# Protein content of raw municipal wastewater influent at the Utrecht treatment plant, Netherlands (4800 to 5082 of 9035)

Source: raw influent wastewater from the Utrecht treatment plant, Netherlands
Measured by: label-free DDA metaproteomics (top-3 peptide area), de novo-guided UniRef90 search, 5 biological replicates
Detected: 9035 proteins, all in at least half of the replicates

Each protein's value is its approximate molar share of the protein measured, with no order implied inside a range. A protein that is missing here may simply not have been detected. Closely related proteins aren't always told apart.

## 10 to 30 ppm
{"gene or accession": "A0A095ZH03", "protein": "Keto-deoxy-phosphogluconate aldolase", "organism": ""}
{"gene or accession": "A0A0D6TMA9", "protein": "Small ribosomal subunit protein uS3", "organism": ""}
{"gene or accession": "A0A0S9L758", "protein": "ATP synthase subunit c", "organism": ""}
{"gene or accession": "A0A101C8B2", "protein": "SusC/RagA family TonB-linked outer membrane protein", "organism": ""}
{"gene or accession": "A0A143G2K0", "protein": "Carbapenem-associated resistance protein", "organism": ""}
{"gene or accession": "A0A143YC05", "protein": "Dihydrolipoamide acetyltransferase component of pyruvate dehydrogenase complex", "organism": ""}
{"gene or accession": "A0A1C5SXG3", "protein": "H(2)O-forming NADH oxidase", "organism": ""}
{"gene or accession": "A0A1C5U4V6", "protein": "Sugar diacid regulator", "organism": ""}
{"gene or accession": "A0A1C5U8D4", "protein": "Stage 0 sporulation protein KA", "organism": ""}
{"gene or accession": "A0A1C5Z8B8", "protein": "Glutamate dehydrogenase", "organism": ""}
{"gene or accession": "A0A1N7CGP3", "protein": "Elongation factor Tu", "organism": ""}
{"gene or accession": "A0A1Q6KGR9", "protein": "Flavodoxin", "organism": ""}
{"gene or accession": "A0A1U9JI71", "protein": "Large ribosomal subunit protein uL22", "organism": ""}
{"gene or accession": "A0A255SWA3", "protein": "Pyruvate:ferredoxin (Flavodoxin) oxidoreductase", "organism": ""}
{"gene or accession": "A0A258NCW8", "protein": "S-layer protein", "organism": ""}
{"gene or accession": "A0A264Y530", "protein": "Pyrophosphate--fructose 6-phosphate 1-phosphotransferase", "organism": ""}
{"gene or accession": "A0A2E0GHB9", "protein": "Elongation factor Tu", "organism": ""}
{"gene or accession": "A0A2E5PP13", "protein": "Chaperonin GroEL", "organism": ""}
{"gene or accession": "A0A2E8T6J3", "protein": "ATP-dependent Clp protease ATP-binding subunit ClpX", "organism": ""}
{"gene or accession": "A0A2L2M1C2", "protein": "OmpA-like domain-containing protein", "organism": ""}
{"gene or accession": "A0A2N6FV33", "protein": "Cysteine synthase", "organism": ""}
{"gene or accession": "A0A316T4P0", "protein": "Flavodoxin", "organism": ""}
{"gene or accession": "A0A366MIN1", "protein": "GMP synthase [glutamine-hydrolyzing]", "organism": ""}
{"gene or accession": "A0A369VHY7", "protein": "Polyisoprenoid-binding protein", "organism": ""}
{"gene or accession": "A0A3D1SF40", "protein": "Sugar ABC transporter ATP-binding protein", "organism": ""}
{"gene or accession": "A0A3D5TL32", "protein": "Glyceraldehyde-3-phosphate dehydrogenase", "organism": ""}
{"gene or accession": "A0A3M2V5M2", "protein": "Small ribosomal subunit protein uS3", "organism": ""}
{"gene or accession": "A0A3N1XHX3", "protein": "ATP synthase subunit alpha", "organism": ""}
{"gene or accession": "A0A3S5JQI0", "protein": "Small ribosomal subunit protein uS3", "organism": ""}
{"gene or accession": "A0A416VZF4", "protein": "Uncharacterized protein", "organism": ""}
{"gene or accession": "A0A494T684", "protein": "[Fe-S] cluster assembly scaffold SufBCD SufB protein", "organism": ""}
{"gene or accession": "A0A494TB89", "protein": "Short-chain dehydrogenase/reductase", "organism": ""}
{"gene or accession": "A0A4P8S3E2", "protein": "Ketol-acid reductoisomerase (NADP(+))", "organism": ""}
{"gene or accession": "A0A4Q1A6G5", "protein": "GMP synthase [glutamine-hydrolyzing]", "organism": ""}
{"gene or accession": "A0A522ADA9", "protein": "Phosphate-binding protein", "organism": ""}
{"gene or accession": "A0A5C8CBT3", "protein": "Adenylosuccinate lyase", "organism": ""}
{"gene or accession": "A0A5C8CCR1", "protein": "Porin", "organism": ""}
{"gene or accession": "A0A6P1IHL3", "protein": "Porin", "organism": ""}
{"gene or accession": "A0A7L8V361", "protein": "Formate dehydrogenase subunit alpha", "organism": ""}
{"gene or accession": "A0A7V8BKG1", "protein": "Elongation factor G", "organism": ""}
{"gene or accession": "A0A7X6YLV0", "protein": "DNA-directed RNA polymerase subunit beta", "organism": ""}
{"gene or accession": "A0A7Y2J9W2", "protein": "Small ribosomal subunit protein uS9", "organism": ""}
{"gene or accession": "A0A847PLU2", "protein": "Large ribosomal subunit protein uL5", "organism": ""}
{"gene or accession": "A0A849ATJ6", "protein": "DcaP-like protein", "organism": ""}
{"gene or accession": "A0A8C9G2Q8", "protein": "Uncharacterized protein", "organism": "Pavo cristatus"}
{"gene or accession": "A0A924CM28", "protein": "DEAD/DEAH box helicase", "organism": ""}
{"gene or accession": "A0A927UKM2", "protein": "Molecular chaperone HtpG", "organism": ""}
{"gene or accession": "A0A927YSW0", "protein": "Acetyl-CoA acetyltransferase", "organism": ""}
{"gene or accession": "A0A928P713", "protein": "Pyruvate phosphate dikinase", "organism": ""}
{"gene or accession": "A0A939U692", "protein": "ATP synthase subunit beta", "organism": ""}
{"gene or accession": "A0A939ZFY3", "protein": "Glyceraldehyde-3-phosphate dehydrogenase", "organism": ""}
{"gene or accession": "A0A958VP46", "protein": "Small ribosomal subunit protein uS3", "organism": ""}
{"gene or accession": "A0A970UJJ9", "protein": "Pyruvate:ferredoxin oxidoreductase", "organism": ""}
{"gene or accession": "A0A9D5I9Q1", "protein": "Glyceraldehyde-3-phosphate dehydrogenase", "organism": ""}
{"gene or accession": "A0A9D5XHN8", "protein": "Porin", "organism": ""}
{"gene or accession": "A0A9D9WPB6", "protein": "Class II fructose-1 6-bisphosphate aldolase", "organism": ""}
{"gene or accession": "A0A9P1KTI4", "protein": "DNA-binding protein HU-alpha", "organism": ""}
{"gene or accession": "A0AA35H4S6", "protein": "DNA-binding protein HU-alpha", "organism": ""}
{"gene or accession": "A3WT97", "protein": "Chaperonin GroEL", "organism": ""}
{"gene or accession": "A6STV3", "protein": "Alkyl hydroperoxide reductase C", "organism": ""}
{"gene or accession": "ABW99_03775", "protein": "Beta-ketoacyl-ACP reductase", "organism": "Pandoraea thiooxydans"}
{"gene or accession": "ackA", "protein": "Acetate kinase", "organism": "Trichococcus ilyis"}
{"gene or accession": "acnB", "protein": "Aconitate hydratase B", "organism": "Psychrobacter arcticus"}
{"gene or accession": "acs", "protein": "Acetyl-coenzyme A synthetase", "organism": "Comamonas terrigena"}
{"gene or accession": "acsA", "protein": "Acetyl-coenzyme A synthetase", "organism": "Thauera terpenica"}
{"gene or accession": "adhE_1", "protein": "Aldehyde-alcohol dehydrogenase", "organism": "Collinsella aerofaciens"}
{"gene or accession": "ahpC", "protein": "Alkyl hydroperoxide reductase C", "organism": "Azotobacter vinelandii"}
{"gene or accession": "alsS", "protein": "Acetolactate synthase", "organism": "Aliarcobacter thereius"}
{"gene or accession": "ana o 3", "protein": "2s albumin", "organism": "Anacardium occidentale"}
{"gene or accession": "AO382_1646", "protein": "Adenylosuccinate lyase", "organism": "Moraxella catarrhalis"}
{"gene or accession": "AOY20_11970", "protein": "Aldehyde dehydrogenase", "organism": "Acinetobacter equi"}
{"gene or accession": "ASKIR_0960", "protein": "Peroxiredoxin", "organism": "Aliarcobacter skirrowii"}
{"gene or accession": "atpA", "protein": "ATP synthase subunit alpha", "organism": "Flavobacterium psychrophilum"}
{"gene or accession": "atpG", "protein": "ATP synthase F1 complex gamma subunit", "organism": "Arcobacter suis"}
{"gene or accession": "B0174_10665", "protein": "Aldehyde dehydrogenase", "organism": "Arcobacter caeni"}
{"gene or accession": "B4E1V0", "protein": "cDNA FLJ54839 highly similar to Lactotransferrin", "organism": "Homo sapiens"}
{"gene or accession": "BFG52_11890", "protein": "Adenylosuccinate lyase", "organism": "Acinetobacter larvae"}
{"gene or accession": "BHF72_1185", "protein": "Efflux transporter RND family MFP subunit", "organism": "Cloacibacterium normanense"}
{"gene or accession": "C3729_09610", "protein": "OmpA-like domain-containing protein", "organism": "Cloacibacterium normanense"}
{"gene or accession": "C7H73_14480", "protein": "Porin", "organism": "Pulveribacter suum"}
{"gene or accession": "CC1_16380", "protein": "FAD/FMN-containing dehydrogenases", "organism": "Coprococcus catus"}
{"gene or accession": "cdhC", "protein": "CO-methylating acetyl-CoA synthase", "organism": "Blautia luti"}
{"gene or accession": "CG-1", "protein": "Beta-conglycinin alpha' subunit", "organism": "Glycine max"}
{"gene or accession": "Cgamma1", "protein": "Gamma conglutin 1", "organism": "Prunus dulcis"}
{"gene or accession": "CJ673_05955", "protein": "Short-chain dehydrogenase/reductase", "organism": "Aliarcobacter cryaerophilus"}
{"gene or accession": "CRV04_10655", "protein": "Glutamate synthase large subunit", "organism": "Candidatus Marinarcus aquaticus"}
{"gene or accession": "D3870_11400", "protein": "DEAD/DEAH box helicase", "organism": "Noviherbaspirillum cavernae"}
{"gene or accession": "D3IFX8", "protein": "Pyruvate synthase", "organism": ""}
{"gene or accession": "DW028_04110", "protein": "Fucose isomerase", "organism": "Agathobacter rectalis"}
{"gene or accession": "DW707_16405", "protein": "ABC transporter substrate-binding protein", "organism": "Roseburia inulinivorans"}
{"gene or accession": "DWX94_02210", "protein": "Extracellular solute-binding protein", "organism": "Coprococcus eutactus"}
{"gene or accession": "DWY38_06395", "protein": "Flagellin", "organism": "Agathobacter rectalis"}
{"gene or accession": "DXC13_04820", "protein": "Flagellin", "organism": "Agathobacter rectalis"}
{"gene or accession": "DZC73_28200", "protein": "Amino acid ABC transporter substrate-binding protein", "organism": "Piscinibacter terrae"}
{"gene or accession": "EC844_10725", "protein": "Adenylosuccinate lyase", "organism": "Acinetobacter calcoaceticus"}
{"gene or accession": "F1VTY5", "protein": "ATP-dependent RNA helicase", "organism": ""}
{"gene or accession": "F3BDD7", "protein": "Flavodoxin-like domain-containing protein", "organism": ""}
{"gene or accession": "F4AYL0", "protein": "Isocitrase", "organism": ""}
{"gene or accession": "F7D42_09665", "protein": "TonB-dependent receptor", "organism": "Segatella copri"}
{"gene or accession": "F7D73_06380", "protein": "PorT family protein", "organism": "Segatella copri"}
{"gene or accession": "F7D97_03570", "protein": "PQQ-binding-like beta-propeller repeat protein", "organism": "Segatella copri"}
{"gene or accession": "F945_01147", "protein": "Adenylosuccinate lyase", "organism": "Acinetobacter rudis"}
{"gene or accession": "fda", "protein": "Fructose-1 6-bisphosphate aldolase", "organism": "Faucicola osloensis"}
{"gene or accession": "fprA1", "protein": "H(2)O-forming NADH oxidase", "organism": "Coprococcus comes"}
{"gene or accession": "fusA", "protein": "Elongation factor G", "organism": "Bergeyella zoohelcum"}
{"gene or accession": "fusA1", "protein": "Elongation factor G 1", "organism": "Paraburkholderia xenovorans"}
{"gene or accession": "FYJ33_14785", "protein": "FprA family A-type flavoprotein", "organism": "Inconstantimicrobium porci"}
{"gene or accession": "G2HSX4", "protein": "Alkyl hydroperoxide reductase/thiol specific antioxidant", "organism": ""}
{"gene or accession": "G2HWC7", "protein": "Phosphoenolpyruvate carboxykinase (ATP)", "organism": ""}
{"gene or accession": "G3MZK7", "protein": "Troponin C skeletal muscle", "organism": ""}
{"gene or accession": "gap", "protein": "Glyceraldehyde-3-phosphate dehydrogenase", "organism": "Jeotgalibaca ciconiae"}
{"gene or accession": "gap", "protein": "Glyceraldehyde-3-phosphate dehydrogenase", "organism": "Paenibacillus macerans"}
{"gene or accession": "gap", "protein": "Glyceraldehyde-3-phosphate dehydrogenase", "organism": "Cupriavidus pauculus"}
{"gene or accession": "gdhA", "protein": "Glutamate dehydrogenase", "organism": "Streptococcus suis"}
{"gene or accession": "GOM49_03100", "protein": "BMP family ABC transporter substrate-binding protein", "organism": "Clostridium bovifaecis"}
{"gene or accession": "groEL", "protein": "60 kD chaperonin (Cpn60)", "organism": "Arcobacter suis"}
{"gene or accession": "groEL", "protein": "Chaperonin GroEL", "organism": "Psychrobacter arcticus"}
{"gene or accession": "GT728_19890", "protein": "MBG domain-containing protein", "organism": "Blautia wexlerae"}
{"gene or accession": "guaA", "protein": "GMP synthase (Glutamine-hydrolyzing)", "organism": "Aliarcobacter skirrowii"}
{"gene or accession": "guaA", "protein": "GMP synthase [glutamine-hydrolyzing]", "organism": "Arcobacter sp. AZ-2023"}
{"gene or accession": "H2P4Z6", "protein": "Ig-like domain-containing protein", "organism": "Pongo abelii"}
{"gene or accession": "HannXRQ_Chr10g0288971", "protein": "11-S seed storage protein plant", "organism": "Helianthus annuus"}
{"gene or accession": "HannXRQ_Chr10g0301931", "protein": "11-S seed storage protein plant", "organism": "Helianthus annuus"}
{"gene or accession": "HF896_04720", "protein": "Porin", "organism": "Alicycliphilus denitrificans"}
{"gene or accession": "HMPREF0673_02157", "protein": "Glutamate dehydrogenase", "organism": "Leyella stercorea"}
{"gene or accession": "hupA", "protein": "DNA-binding protein HU-alpha", "organism": "Escherichia coli"}
{"gene or accession": "hupA", "protein": "DNA-binding protein HU-alpha", "organism": "Buttiauxella agrestis"}
{"gene or accession": "hupA", "protein": "DNA-binding protein HU-alpha", "organism": "Salmonella enterica"}
{"gene or accession": "IAD28_01605", "protein": "Pyruvate phosphate dikinase", "organism": "Candidatus Faeciplasma avium"}
{"gene or accession": "ilvC", "protein": "Ketol-acid reductoisomerase (NADP(+))", "organism": "Lacrimispora saccharolytica"}
{"gene or accession": "infB", "protein": "Translation initiation factor IF-2", "organism": "Trichococcus ilyis"}
{"gene or accession": "LOC101149133", "protein": "Keratin 14", "organism": "Gorilla gorilla"}
{"gene or accession": "LOC101515515", "protein": "Vicilin-like", "organism": "Cicer arietinum"}
{"gene or accession": "LY28_00625", "protein": "NifU-like protein involved in Fe-S cluster formation", "organism": "Ruminiclostridium sufflavum"}
{"gene or accession": "M622_09750", "protein": "Membrane protein", "organism": "Thauera terpenica"}
{"gene or accession": "mdh", "protein": "Malate dehydrogenase", "organism": "Collimonas arenae"}
{"gene or accession": "ndk", "protein": "Nucleoside diphosphate kinase", "organism": "Amnimonas aquatica"}
{"gene or accession": "ndk", "protein": "Nucleoside diphosphate kinase", "organism": "Poseidonibacter parvus"}
{"gene or accession": "nifJ", "protein": "Pyruvate:ferredoxin oxidoreductase", "organism": "Acetivibrio saccincola"}
{"gene or accession": "pckA", "protein": "Phosphoenolpyruvate carboxykinase (ATP)", "organism": "Wujia chipingensis"}
{"gene or accession": "pckG", "protein": "Phosphoenolpyruvate carboxykinase [GTP]", "organism": "Acinetobacter baylyi"}
{"gene or accession": "pflB", "protein": "Formate acetyltransferase", "organism": "Trichococcus flocculiformis"}
{"gene or accession": "pgk", "protein": "Phosphoglycerate kinase", "organism": "Catenibacillus scindens"}
{"gene or accession": "pgmB", "protein": "Beta-phosphoglucomutase", "organism": "Trichococcus flocculiformis"}
{"gene or accession": "pnp", "protein": "Polyribonucleotide nucleotidyltransferase", "organism": "Phocaeicola dorei"}
{"gene or accession": "purB", "protein": "Adenylosuccinate lyase", "organism": "Acinetobacter baylyi"}
{"gene or accession": "purB", "protein": "Adenylosuccinate lyase", "organism": "Moraxella caviae"}
{"gene or accession": "pykF", "protein": "Pyruvate kinase", "organism": "Vibrio palustris"}
{"gene or accession": "Q609_ECAC02832G0002", "protein": "DNA-binding protein HU-alpha", "organism": "Escherichia coli"}
{"gene or accession": "Q910C5", "protein": "Myosin-7", "organism": "Gallus gallus"}
{"gene or accession": "R5SF38", "protein": "Flavodoxin-like domain-containing protein", "organism": ""}
{"gene or accession": "R6ANI1", "protein": "ATP-dependent Clp protease ATP-binding subunit ClpX", "organism": ""}
{"gene or accession": "R6DH57", "protein": "Metallo-beta-lactamase domain protein", "organism": ""}
{"gene or accession": "R6IXN4", "protein": "Transcriptional regulator CdaR family", "organism": ""}
{"gene or accession": "R7MA23", "protein": "ODP domain-containing protein", "organism": ""}
{"gene or accession": "R9IWK6", "protein": "Flavodoxin-like domain-containing protein", "organism": ""}
{"gene or accession": "RJG51_07625", "protein": "SDR family oxidoreductase", "organism": "Arcobacter sp. AZ-2023"}
{"gene or accession": "RJG54_00755", "protein": "SDR family oxidoreductase", "organism": "Arcobacter sp. AZ-2023"}
{"gene or accession": "RJG58_02185", "protein": "SDR family oxidoreductase", "organism": "Arcobacter sp. AZ-2023"}
{"gene or accession": "RMQ66_06590", "protein": "SDR family oxidoreductase", "organism": "Arcobacter sp. AZ-2023"}
{"gene or accession": "RMQ68_10555", "protein": "SDR family oxidoreductase", "organism": "Arcobacter sp. AZ-2023"}
{"gene or accession": "rplA", "protein": "Large ribosomal subunit protein uL1", "organism": "Oceanisphaera avium"}
{"gene or accession": "rplA", "protein": "Large ribosomal subunit protein uL1", "organism": "Trichococcus ilyis"}
{"gene or accession": "rplB", "protein": "Large ribosomal subunit protein uL2", "organism": "Streptococcus phocae"}
{"gene or accession": "rplC", "protein": "Large ribosomal subunit protein uL3", "organism": "Zoogloea ramigera"}
{"gene or accession": "rplE", "protein": "Large ribosomal subunit protein uL5", "organism": "Trichococcus ilyis"}
{"gene or accession": "rplE", "protein": "Large ribosomal subunit protein uL5", "organism": "Azoarcus sp."}
{"gene or accession": "rplF", "protein": "Large ribosomal subunit protein uL6", "organism": "Zoogloea ramigera"}
{"gene or accession": "rplI", "protein": "Large ribosomal subunit protein bL9", "organism": "Zobellella endophytica"}
{"gene or accession": "rplL", "protein": "Large ribosomal subunit protein bL12", "organism": "Brachymonas denitrificans"}
{"gene or accession": "rplL", "protein": "Large ribosomal subunit protein bL12", "organism": "Malaciobacter marinus"}
{"gene or accession": "rplL", "protein": "Large ribosomal subunit protein bL12", "organism": "[Clostridium] cellulosi"}
{"gene or accession": "rplS", "protein": "Large ribosomal subunit protein bL19", "organism": "Trichococcus ilyis"}
{"gene or accession": "rplS", "protein": "Large ribosomal subunit protein bL19", "organism": "Candidatus Bacteroides pullicola"}
{"gene or accession": "rplT", "protein": "Large ribosomal subunit protein bL20", "organism": "Enterobacter sp."}
{"gene or accession": "rpoB", "protein": "DNA-directed RNA polymerase subunit beta", "organism": "Albidiferax ferrireducens"}
{"gene or accession": "rpsC", "protein": "Small ribosomal subunit protein uS3", "organism": "Lutibacter maritimus"}
{"gene or accession": "rpsC", "protein": "Small ribosomal subunit protein uS3", "organism": "Paenimyroides ummariense"}
{"gene or accession": "rpsC", "protein": "Small ribosomal subunit protein uS3", "organism": "Flavobacterium succinicans"}
{"gene or accession": "rpsC", "protein": "Small ribosomal subunit protein uS3", "organism": "Trichococcus ilyis"}
{"gene or accession": "rpsD", "protein": "Small ribosomal subunit protein uS4", "organism": "Aeromonas caviae"}
{"gene or accession": "rpsE", "protein": "Small ribosomal subunit protein uS5", "organism": "Anaerosporobacter mobilis"}
{"gene or accession": "rpsG", "protein": "Small ribosomal subunit protein uS7", "organism": "Aliarcobacter thereius"}
{"gene or accession": "rpsM", "protein": "Small ribosomal subunit protein uS13", "organism": "Parabacteroides distasonis"}
{"gene or accession": "RTSSTS7063_01193", "protein": "Extracellular solute-binding protein", "organism": "[Ruminococcus] torques"}
{"gene or accession": "SAMN02745977_00098", "protein": "Alkyl hydroperoxide reductase C", "organism": "Brachymonas denitrificans"}
{"gene or accession": "SAMN02745977_02180", "protein": "LysM domain-containing protein", "organism": "Brachymonas denitrificans"}
{"gene or accession": "SAMN04489707_10581", "protein": "Elongation factor Tu", "organism": "Paenacidovorax caeni"}
{"gene or accession": "SAMN05216190_1483", "protein": "Alkyl hydroperoxide reductase C", "organism": "Pseudomonas borbori"}
{"gene or accession": "SAMN05421733_102177", "protein": "Adenylosuccinate lyase", "organism": "Acinetobacter boissieri"}
{"gene or accession": "SAMN05421749_102234", "protein": "nitric oxide dioxygenase", "organism": "Acinetobacter marinus"}
{"gene or accession": "SAMN05443547_0320", "protein": "RNA recognition motif. (A.k.a. RRM RBD or RNP domain)", "organism": "Flavobacterium cucumis"}
{"gene or accession": "SAMN05444584_0259", "protein": "Adenylosuccinate lyase", "organism": "Acinetobacter apis"}
{"gene or accession": "SAMN05660349_02085", "protein": "TonB-linked outer membrane protein SusC/RagA family", "organism": "Parabacteroides chartae"}
{"gene or accession": "sufB", "protein": "Fe-S cluster assembly protein SufB", "organism": "Arcobacter sp. AZ-2023"}
{"gene or accession": "sufB", "protein": "[Fe-S] cluster assembly scaffold SufBCD SufB protein", "organism": "Aliarcobacter cryaerophilus"}
{"gene or accession": "tkt", "protein": "Transketolase", "organism": "Trichococcus shcherbakoviae"}
{"gene or accession": "Tola_2639", "protein": "D-galactose/methyl-galactoside binding periplasmic protein MglB", "organism": "Tolumonas auensis"}
{"gene or accession": "tpiA", "protein": "Triosephosphate isomerase", "organism": "Veronia pacifica"}
{"gene or accession": "trig7", "protein": "rRNA N-glycosylase", "organism": "Triticum aestivum"}
{"gene or accession": "tuf", "protein": "Elongation factor Tu", "organism": "Aquella oligotrophica"}
{"gene or accession": "tuf", "protein": "Elongation factor Tu", "organism": "Wansuia hejianensis"}
{"gene or accession": "ugpC", "protein": "sn-glycerol-3-phosphate ABC transporter ATP-binding protein UgpC", "organism": "Trichococcus shcherbakoviae"}
{"gene or accession": "UniRef100_UPI00047B2BD4", "protein": "50S ribosomal protein L27", "organism": ""}
{"gene or accession": "UniRef100_UPI0004B97C33", "protein": "phosphoenolpyruvate carboxykinase (ATP)", "organism": ""}
{"gene or accession": "UniRef100_UPI00082717B5", "protein": "SDR family oxidoreductase", "organism": ""}
{"gene or accession": "UniRef100_UPI00083555E7", "protein": "glutamine-hydrolyzing GMP synthase", "organism": ""}
{"gene or accession": "UniRef100_UPI000D6130CC", "protein": "glutamine-hydrolyzing GMP synthase", "organism": ""}
{"gene or accession": "UniRef100_UPI0010FE2E84", "protein": "glutamine-hydrolyzing GMP synthase", "organism": ""}
{"gene or accession": "UniRef100_UPI0011170759", "protein": "S-layer protein", "organism": ""}
{"gene or accession": "UniRef100_UPI0011170B0F", "protein": "porin", "organism": ""}
{"gene or accession": "UniRef100_UPI00112F0986", "protein": "glutamine-hydrolyzing GMP synthase", "organism": ""}
{"gene or accession": "UniRef100_UPI00112F195D", "protein": "SDR family oxidoreductase", "organism": ""}
{"gene or accession": "UniRef100_UPI00112F471A", "protein": "SDR family oxidoreductase", "organism": ""}
{"gene or accession": "UniRef100_UPI0011DF8D99", "protein": "Fe-S cluster assembly protein SufB", "organism": ""}
{"gene or accession": "UniRef100_UPI00126000DC", "protein": "methyl-accepting chemotaxis protein", "organism": ""}
{"gene or accession": "UniRef100_UPI00165402D5", "protein": "glutamine-hydrolyzing GMP synthase", "organism": ""}
{"gene or accession": "UniRef100_UPI0018DF3349", "protein": "glutamine-hydrolyzing GMP synthase", "organism": ""}
{"gene or accession": "UniRef100_UPI0019237BEA", "protein": "50S ribosomal protein L9", "organism": ""}
{"gene or accession": "UniRef100_UPI0021B1886D", "protein": "glutamine-hydrolyzing GMP synthase", "organism": ""}
{"gene or accession": "UniRef100_UPI0021B1A28A", "protein": "SDR family oxidoreductase", "organism": ""}
{"gene or accession": "UniRef100_UPI0021B2BD71", "protein": "SDR family oxidoreductase", "organism": ""}
{"gene or accession": "UniRef100_UPI0021B37E80", "protein": "Fe-S cluster assembly protein SufB", "organism": ""}
{"gene or accession": "UniRef100_UPI0021B39F57", "protein": "SDR family oxidoreductase", "organism": ""}
{"gene or accession": "UniRef100_UPI0021B5218C", "protein": "SDR family oxidoreductase", "organism": ""}
{"gene or accession": "UniRef100_UPI0021B54C8D", "protein": "SDR family oxidoreductase", "organism": ""}
{"gene or accession": "UniRef100_UPI0021B57F67", "protein": "glutamine-hydrolyzing GMP synthase", "organism": ""}
{"gene or accession": "UniRef100_UPI0021B57F6D", "protein": "SDR family oxidoreductase", "organism": ""}
{"gene or accession": "UniRef100_UPI0021B58CD0", "protein": "aldehyde dehydrogenase family protein", "organism": ""}
{"gene or accession": "UniRef100_UPI0021B5D520", "protein": "Fe-S cluster assembly protein SufB", "organism": ""}
{"gene or accession": "UniRef100_UPI0021B64F98", "protein": "glutamine-hydrolyzing GMP synthase", "organism": ""}
{"gene or accession": "UniRef100_UPI0023F581B1", "protein": "SusF/SusE family outer membrane protein", "organism": ""}
{"gene or accession": "UniRef100_UPI00248B9DA5", "protein": "cell surface protein", "organism": ""}
{"gene or accession": "UniRef100_UPI0029A7B11C", "protein": "glutamine-hydrolyzing GMP synthase", "organism": ""}
{"gene or accession": "UniRef90_UPI00036DE0DC", "protein": "adenylosuccinate lyase", "organism": ""}
{"gene or accession": "UniRef90_UPI00048A026D", "protein": "pyruvate phosphate dikinase", "organism": ""}
{"gene or accession": "UniRef90_UPI00056C27C0", "protein": "fructose-6-phosphate aldolase", "organism": ""}
{"gene or accession": "UniRef90_UPI0005A68A84", "protein": "OmpA family protein", "organism": ""}
{"gene or accession": "UniRef90_UPI0006DC54EA", "protein": "elongation factor Tu", "organism": ""}
{"gene or accession": "UniRef90_UPI0007F5119A", "protein": "porin", "organism": ""}
{"gene or accession": "UniRef90_UPI00098891DA", "protein": "acetyl-CoA C-acetyltransferase", "organism": ""}
{"gene or accession": "UniRef90_UPI000A1E367F", "protein": "nucleoid-associated protein HU-alpha", "organism": ""}
{"gene or accession": "UniRef90_UPI000B7ED54E", "protein": "adenylosuccinate lyase", "organism": ""}
{"gene or accession": "UniRef90_UPI000D4C20C5", "protein": "outer membrane beta-barrel protein", "organism": ""}
{"gene or accession": "UniRef90_UPI00111D19AC", "protein": "nucleoid-associated protein HU-alpha", "organism": ""}
{"gene or accession": "UniRef90_UPI00112F189B", "protein": "major outer membrane protein", "organism": ""}
{"gene or accession": "UniRef90_UPI00135A8569", "protein": "50S ribosomal protein L6", "organism": ""}
{"gene or accession": "UniRef90_UPI0013D08629", "protein": "SusC/RagA family TonB-linked outer membrane protein", "organism": ""}
{"gene or accession": "UniRef90_UPI001665D418", "protein": "flagellin", "organism": ""}
{"gene or accession": "UniRef90_UPI0018D973D5", "protein": "DUF1302 domain-containing protein", "organism": ""}
{"gene or accession": "UniRef90_UPI0018E03F7C", "protein": "2-methylcitrate synthase", "organism": ""}
{"gene or accession": "UniRef90_UPI001922981C", "protein": "hypothetical protein", "organism": ""}
{"gene or accession": "UniRef90_UPI001CA46E57", "protein": "AM14 Fab Light Chain", "organism": ""}
{"gene or accession": "UniRef90_UPI001CF90D2D", "protein": "pyruvate:ferredoxin (flavodoxin) oxidoreductase", "organism": ""}
{"gene or accession": "UniRef90_UPI001F5FF592", "protein": "Convicilin", "organism": ""}
{"gene or accession": "UniRef90_UPI001F614064", "protein": "adenylosuccinate lyase", "organism": ""}
{"gene or accession": "UniRef90_UPI00203DACBC", "protein": "S-layer homology domain-containing protein", "organism": ""}
{"gene or accession": "UniRef90_UPI0020C60804", "protein": "chemotaxis protein CheA", "organism": ""}
{"gene or accession": "UniRef90_UPI00211DA447", "protein": "TAU-2212 Light chain", "organism": ""}
{"gene or accession": "UniRef90_UPI0021B535BC", "protein": "flagellin", "organism": ""}
{"gene or accession": "UniRef90_UPI0022B9444B", "protein": "adenylosuccinate lyase", "organism": ""}
{"gene or accession": "UniRef90_UPI00232D5537", "protein": "adenylosuccinate lyase", "organism": ""}
{"gene or accession": "UniRef90_UPI0023F581B1", "protein": "SusF/SusE family outer membrane protein", "organism": ""}
{"gene or accession": "UniRef90_UPI0025AFE28E", "protein": "PstS family phosphate ABC transporter substrate-binding protein", "organism": ""}
{"gene or accession": "UniRef90_UPI0025C56117", "protein": "30S ribosomal protein S3", "organism": ""}
{"gene or accession": "UniRef90_UPI0025CD5111", "protein": "chaperonin GroEL", "organism": ""}
{"gene or accession": "UniRef90_UPI0025D2E5E6", "protein": "50S ribosomal protein L2", "organism": ""}
{"gene or accession": "UniRef90_UPI0025E0017E", "protein": "RagB/SusD family nutrient uptake outer membrane protein", "organism": ""}
{"gene or accession": "UniRef90_UPI0025F8940C", "protein": "ABC transporter substrate-binding protein", "organism": ""}
{"gene or accession": "UniRef90_UPI00262C93FF", "protein": "outer membrane beta-barrel protein", "organism": ""}
{"gene or accession": "UniRef90_UPI00263D02F2", "protein": "major outer membrane protein", "organism": ""}
{"gene or accession": "UniRef90_UPI00266BC476", "protein": "ketol-acid reductoisomerase", "organism": ""}
{"gene or accession": "UniRef90_UPI0026DC1DA6", "protein": "adenylosuccinate lyase", "organism": ""}
{"gene or accession": "UniRef90_UPI002B49246D", "protein": "elongation factor G", "organism": ""}
{"gene or accession": "UniRef90_UPI002B4B6F74", "protein": "OmpA family protein", "organism": ""}
{"gene or accession": "UniRef90_UPI002D1EFC3C", "protein": "outer membrane protein Omp38", "organism": ""}
{"gene or accession": "UniRef90_UPI002D1F07AA", "protein": "adenylosuccinate lyase", "organism": ""}
{"gene or accession": "UniRef90_UPI002E790F67", "protein": "pyruvate phosphate dikinase", "organism": ""}
{"gene or accession": "UniRef90_UPI002F4090DF", "protein": "ATP-dependent Clp protease ATP-binding subunit ClpX", "organism": ""}
{"gene or accession": "UniRef90_UPI002F4299B6", "protein": "transporter substrate-binding domain-containing protein", "organism": ""}
{"gene or accession": "UniRef90_UPI002FDEF110", "protein": "phosphoglycerate kinase", "organism": ""}
{"gene or accession": "UniRef90_UPI00307A8C23", "protein": "hypothetical protein", "organism": ""}
{"gene or accession": "V9HH24", "protein": "UvrABC system protein A", "organism": ""}